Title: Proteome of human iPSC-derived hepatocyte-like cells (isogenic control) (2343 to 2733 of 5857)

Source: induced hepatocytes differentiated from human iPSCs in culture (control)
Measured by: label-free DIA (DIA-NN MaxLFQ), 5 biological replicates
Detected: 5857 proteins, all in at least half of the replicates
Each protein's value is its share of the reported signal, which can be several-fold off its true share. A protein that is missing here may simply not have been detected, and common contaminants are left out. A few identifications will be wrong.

symbol	amount (ppm)	seen_in
SORBS3	61	5/5
PYGL	61	5/5
UBE2Z	61	5/5
OSBPL11	61	5/5
UBL4A	61	5/5
ATOX1	61	5/5
NDUFAF2	61	5/5
SKIC2	61	5/5
MELTF	61	5/5
MRPL9	61	5/5
CAMLG	61	5/5
RUVBL1	61	5/5
DOCK6	61	5/5
FRMD8	61	5/5
ZNF638	61	5/5
RHPN2	61	5/5
METTL17	60	5/5
AP1S2	60	5/5
SDC2	60	5/5
RINT1	60	5/5
MTIF2	60	5/5
EMC6	60	5/5
ARMCX2	60	5/5
VPS13A	60	5/5
PTGIS	60	5/5
COPS2	60	5/5
ATP6V1D	60	5/5
UCHL5	60	5/5
STX17	60	5/5
AP1M2	60	5/5
ABLIM1	60	5/5
TEX10	60	5/5
ACOX3	60	5/5
AGFG1	60	5/5
SIN3A	60	5/5
SNX9	60	5/5
POFUT2	60	5/5
DNAJC8	60	5/5
CCS	60	5/5
REXO2	60	5/5
AP3S1	60	5/5
GFM2	60	5/5
NUP85	60	5/5
NT5C2	60	5/5
SRI	60	5/5
FBLN2	60	5/5
MYO6	60	5/5
BLVRB	60	5/5
TMEM120B	60	5/5
ASCC3	60	5/5
MT-ATP8	60	5/5
RRAGA	60	5/5
EPN1	60	5/5
TPP2	60	5/5
BRCC3	60	5/5
ARFIP1	60	5/5
MIPEP	59	5/5
PTGES2	59	5/5
PIGK	59	5/5
FAM169A	59	5/5
FN3K	59	5/5
FDPS	59	5/5
PCNP	59	5/5
PML	59	5/5
RNH1	59	5/5
PAPSS2	59	5/5
WLS	59	5/5
CEMIP2	59	5/5
STIM1	59	5/5
ICMT	59	5/5
STRN3	59	5/5
AKAP8	59	5/5
TARS2	59	5/5
PPP2R5E	59	5/5
PPP2R2A	59	5/5
SCAF4	59	5/5
PEF1	59	5/5
SMC3	59	5/5
XPO5	59	5/5
AARS1	59	5/5
GULP1	59	5/5
POLR2H	59	5/5
GPAT4	58	5/5
FILIP1L	58	5/5
RABEPK	58	4/5
DTYMK	58	5/5
HSPA12A	58	5/5
MRPL34	58	5/5
NHERF2	58	5/5
WBP11	58	5/5
GALT	58	5/5
STAM	58	5/5
RARS2	58	5/5
TMT1B	58	5/5
FSTL1	58	5/5
ACSF3	58	5/5
DBNL	58	5/5
DIPK1B	58	5/5
CDK12	58	5/5
RPA1	58	5/5
PPFIBP1	58	5/5
SMIM20	58	5/5
IRF2BPL	58	5/5
TRIP6	58	5/5
ZNF787	58	5/5
FIP1L1	58	5/5
ARPC5L	58	5/5
EXOC2	58	5/5
NOP9	58	5/5
LYAR	58	5/5
PFAS	58	5/5
EMC4	58	5/5
MTA2	58	5/5
DHX29	58	5/5
QPCTL	58	5/5
RRP12	58	5/5
LRRC8A	58	5/5
RAB11FIP1	58	5/5
SLC39A14	58	5/5
NDUFB11	57	5/5
ACAD8	57	5/5
HSD17B11	57	5/5
ALG5	57	5/5
CAD	57	5/5
NSUN5	57	5/5
NUDT12	57	5/5
NAA50	57	5/5
SH3GLB2	57	5/5
KIAA1217	57	5/5
PNN	57	5/5
SNX5	57	5/5
SMPD1	57	5/5
ALDH16A1	57	5/5
PPP1R8	57	5/5
COG4	57	5/5
COPG2	57	5/5
TARS1	57	5/5
FUS	57	5/5
SCYL1	57	5/5
PICALM	57	5/5
GCAT	57	5/5
HERPUD2	57	5/5
NUP58	57	5/5
TRNT1	57	5/5
TPST2	57	5/5
PGLS	56	5/5
NEDD4L	56	5/5
MRPS24	56	5/5
DESI2	56	5/5
ARGLU1	56	5/5
DIPK2A	56	5/5
BNIP3	56	5/5
KDM1A	56	5/5
TMLHE	56	5/5
YAP1	56	5/5
RAB4B	56	5/5
DNPEP	56	5/5
UBXN1	56	5/5
TSN	56	5/5
EXOC8	56	5/5
EIF2B3	56	5/5
ERGIC3	56	5/5
BRD4	56	5/5
PHLDB2	56	5/5
KPNA2	56	5/5
ARFGEF1	56	5/5
POLR1C	56	5/5
CARM1	56	5/5
KYAT3	56	5/5
EIF2A	55	5/5
SENP3	55	5/5
ACIN1	55	5/5
EIF2AK2	55	5/5
GCLM	55	5/5
NAE1	55	5/5
ARL15	55	5/5
NOTCH2	55	5/5
ZNF579	55	5/5
AHCYL2	55	5/5
GSTM3	55	5/5
VMP1	55	5/5
DHRS1	55	5/5
FKBP9	55	5/5
B4GALT7	55	5/5
LSM2	55	5/5
ACOT7	55	5/5
ENTPD5	55	5/5
PISD	55	5/5
ZC3H15	55	5/5
KBTBD11	55	5/5
NDUFB6	55	5/5
ATP9A	55	5/5
BZW2	55	5/5
MCM2	55	5/5
RBM15	55	5/5
NUDT4	55	5/5
LAMTOR2	55	5/5
TMX4	55	5/5
SCAP	55	5/5
MTHFD1L	54	5/5
TTC9C	54	5/5
EPS8L3	54	5/5
COX6A1	54	5/5
SAFB	54	5/5
NDUFB1	54	5/5
SIPA1L1	54	5/5
FDX2	54	5/5
XPNPEP3	54	5/5
LEMD3	54	5/5
PTPMT1	54	5/5
STX8	54	5/5
APOOL	54	5/5
CHTOP	54	5/5
SEPHS1	54	5/5
TSG101	54	5/5
VPS13C	54	5/5
TCEA1	54	5/5
TCEAL5/TCEAL3	54	5/5
ANO1	54	5/5
ADAM17	54	5/5
POLR2A	54	5/5
MICOS13	54	5/5
EIF3J	54	5/5
GNPTG	54	5/5
ZFP36L2	54	5/5
UFD1	54	5/5
EIF2B4	54	5/5
BTN2A1	54	5/5
AMACR	54	5/5
TRIM25	54	5/5
LY75	54	5/5
SPNS1	54	5/5
DNM1L	54	5/5
PSMD5	54	5/5
SYAP1	54	5/5
TMED3	53	5/5
PRMT5	53	5/5
NIP7	53	5/5
CCDC90B	53	5/5
CTH	53	5/5
CUX1	53	5/5
TSPAN6	53	5/5
PRKAA1	53	5/5
HAX1	53	5/5
SKIC8	53	5/5
MID1IP1	53	5/5
PUM1	53	5/5
GJB1	53	5/5
ABCC1	53	5/5
KANK1	53	5/5
ALG12	53	5/5
SLC25A4	53	5/5
MMAA	53	5/5
AKAP1	53	5/5
CCN1	53	5/5
ATXN2	53	5/5
DPY19L1	53	5/5
AGO2	53	5/5
HERC2	53	5/5
SEL1L	53	5/5
SPPL2A	53	5/5
SLCO2B1	52	5/5
RBM17	52	5/5
RUFY1	52	5/5
RAB27A	52	5/5
OLA1	52	5/5
ECPAS	52	5/5
POGLUT2	52	5/5
IST1	52	5/5
PXN	52	5/5
CDK9	52	5/5
ADNP	52	5/5
RANBP3	52	5/5
MTA1	52	5/5
POLR1G	52	5/5
IGFBP3	52	5/5
ERC1	52	5/5
SULF2	52	5/5
EEF1E1	52	5/5
GGT1	52	5/5
DGLUCY	52	5/5
PFDN1	52	5/5
MVD	52	5/5
GMFB	52	5/5
PNPLA6	52	5/5
SARG	51	5/5
NUP37	51	5/5
MCM4	51	5/5
OS9	51	5/5
PSAT1	51	5/5
UBA3	51	5/5
ANKFY1	51	5/5
NDUFS4	51	5/5
FMOD	51	5/5
PLCB3	51	5/5
ATP5MK	51	5/5
MRPL52	51	5/5
COX18	51	5/5
PPFIBP2	51	5/5
YIF1A	51	5/5
GDAP2	51	5/5
MRE11	51	5/5
ITM2C	51	5/5
DR1	51	4/5
GNAQ	51	5/5
PTPN23	51	5/5
MAPK3	51	5/5
POLR2E	51	5/5
TOMM40L	51	5/5
DNAJC10	51	5/5
RPA2	51	5/5
MCUR1	51	5/5
NDUFB7	51	5/5
UBA5	51	5/5
LGALS3BP	51	5/5
NUP54	50	5/5
LACTB2	50	5/5
STARD10	50	5/5
RPRD1B	50	5/5
SLC5A6	50	5/5
PLA2G15	50	5/5
PACSIN3	50	5/5
RELL1	50	5/5
MAPK14	50	5/5
SPAG9	50	5/5
COQ5	50	5/5
NIF3L1	50	5/5
CST1	50	5/5
PDLIM2	50	5/5
MFN1	50	5/5
HS2ST1	50	5/5
DEK	50	5/5
BPNT1	50	5/5
CUL1	50	5/5
TRIP11	50	5/5
PAK4	50	5/5
LUC7L3	50	5/5
TMEM245	50	5/5
PEPD	50	5/5
NOP10	50	5/5
HLTF	50	5/5
CIB1	50	5/5
CRKL	50	5/5
FBLIM1	50	5/5
ALDH1L1	50	5/5
CTCF	50	5/5
PIN4	50	5/5
PLEKHA6	49	5/5
PGS1	49	5/5
ATP6AP2	49	5/5
MAP1S	49	5/5
CD47	49	5/5
SLC30A7	49	5/5
CTPS2	49	5/5
VAMP7	49	5/5
MGMT	49	5/5
SRSF10	49	5/5
ABHD5	49	5/5
ERBB2	49	5/5
UBE4A	49	5/5
LSM14A	49	5/5
TM9SF1	49	5/5
STARD7	49	5/5
GDI1	49	5/5
CAMK2G	49	5/5
FURIN	49	5/5
NGLY1	49	5/5
A1CF	49	5/5
CACYBP	49	5/5
KLC4	49	5/5
UBE2G2	49	5/5
MB21D2	49	5/5
CCZ1B/CCZ1	49	5/5
HMGN1	49	5/5
GALC	49	5/5
MYO18A	48	5/5
DCAF8	48	5/5
LDAH	48	5/5
DLG3	48	5/5
PTPN11	48	5/5
PPP1R10	48	5/5
TIMM8B	48	5/5
LSG1	48	5/5
UFM1	48	5/5
PBDC1	48	5/5
BOLA2	48	5/5
EIF5B	48	5/5
C6orf132	48	5/5
MCM3	48	5/5
PDAP1	48	5/5
CDV3	48	5/5